# Dnajc1 – DnaJ heat shock protein family (Hsp40) member C1, Rattus norvegicus

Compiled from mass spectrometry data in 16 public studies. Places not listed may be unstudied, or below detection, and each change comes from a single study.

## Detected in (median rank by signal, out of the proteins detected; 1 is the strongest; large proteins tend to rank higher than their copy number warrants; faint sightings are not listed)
submandibular gland; rank 610 of 4700 (1 study)
prostate; rank 900 of 3900 (1 study)
bone marrow mesenchymal stromal cells; rank 2200 of 7300 (1 study)
INS-1E cells; rank 3300 of 10000 (1 study)
lung; rank 3100 of 7600 (2 studies, 2900 to 3200)
cardiomyocytes; rank 2600 of 5500 (1 study)
R28 cells; rank 2300 of 4200 (1 study)
heart primordium; rank 3700 of 7200 (1 study)
atrial cardiomyocytes; rank 2900 of 4400 (1 study)
primitive heart tube; rank 3800 of 7100 (1 study)
neurointermediate lobe of pituitary; rank 3900 of 6800 (1 study)
liver; rank 4000 of 5900 (2 studies, 3200 to 4800)

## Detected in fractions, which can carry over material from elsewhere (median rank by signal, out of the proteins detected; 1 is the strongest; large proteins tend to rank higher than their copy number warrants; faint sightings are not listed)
L6 myoblasts, membranes; rank 650 of 6200 (1 study)
INS-1E cells, membranes; rank 1400 of 9300 (1 study)

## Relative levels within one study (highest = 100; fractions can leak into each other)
fractions of INS-1E cells: membranes 100, whole 32, nucleus 12

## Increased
NHE6 knockout vs wild type [hippocampus of 8.5-month-old male rats]: 1.3x (n=7)

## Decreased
3 days of differentiation vs undifferentiated myoblasts [membrane-enriched fraction of rat L6 myoblast cell line differentiated into myotubes]: 1.9x (n=3)
7-day myotubes vs undifferentiated myoblasts [membrane-enriched fraction of rat L6 myoblast cell line differentiated into myotubes]: 2.8x (n=3)

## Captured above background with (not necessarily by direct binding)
UV crosslinking vs no UV, after pacSph labelling [streptavidin pull-downs of pacSph-labelled sphingolipid-protein complexes from Sgpl1-knockout rat Ins1E cells]: 5.5x (n=4, technical repeats)

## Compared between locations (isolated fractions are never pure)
membrane fraction vs total lysate [Rattus norvegicus INS-1E cells]: 2.5x higher (n=3)
nucleus vs total lysate [Rattus norvegicus INS-1E cells]: 2.9x lower (n=3)